# TG O-18:0_18:1_18:1

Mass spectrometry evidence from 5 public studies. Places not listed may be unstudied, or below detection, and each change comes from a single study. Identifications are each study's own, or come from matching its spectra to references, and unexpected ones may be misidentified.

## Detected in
- liver (Mus musculus); 2 studies
- bone (Homo sapiens); 1 study
- adrenal gland (Mus musculus); 1 study
- brown adipose tissue (Mus musculus); 1 study
- small intestine (Mus musculus); 1 study
- testis (Mus musculus); 1 study
- blood serum (Mus musculus); 1 study
- blood plasma (Rattus norvegicus); 1 study

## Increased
- blood plasma of rats fed a low-fat control diet; after meal vs before meal, control low-fat diet: 2.1× (n=10)

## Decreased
- blood plasma of rats fed a high-fat diet vs blood plasma of rats fed a low-fat control diet; high-fat diet vs low-fat control diet, after meal: 2.2× (n=10)